## liuB – Methylcrotonyl-CoA carboxylase, beta-subunit, Pseudomonas aeruginosa

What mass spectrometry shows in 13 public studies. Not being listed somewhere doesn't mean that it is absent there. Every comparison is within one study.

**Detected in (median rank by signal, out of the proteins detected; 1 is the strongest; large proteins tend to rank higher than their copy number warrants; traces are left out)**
  cultured cells; #450 of 2900 (10 studies, middle half 360 to 640)
  cultured cells (Pseudomonas aeruginosa with Pseudomonas phage phiKZ); #1200 of 3000 (2 studies, 1200 to 1300)
  cultured cells (Pseudomonas aeruginosa with Pseudomonas phage WCHPA-P1); #1400 of 3400 (1 study)

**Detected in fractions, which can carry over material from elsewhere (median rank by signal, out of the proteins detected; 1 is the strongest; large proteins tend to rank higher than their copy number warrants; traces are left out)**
  cultured cells, extracellular vesicles; #240 of 1200 (1 study)

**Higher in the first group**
  Pseudomonas aeruginosa clinical isolate LESB58 grown in cation-adjusted Mueller-Hinton broth; hydrogen peroxide (2 h) vs untreated 2 h control: 1.7-fold (n=4)

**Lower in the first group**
  Pseudomonas aeruginosa clinical isolate LESB58 grown in cation-adjusted Mueller-Hinton broth; carbenicillin (4 h) vs untreated 4 h control: 1.6-fold (n=4)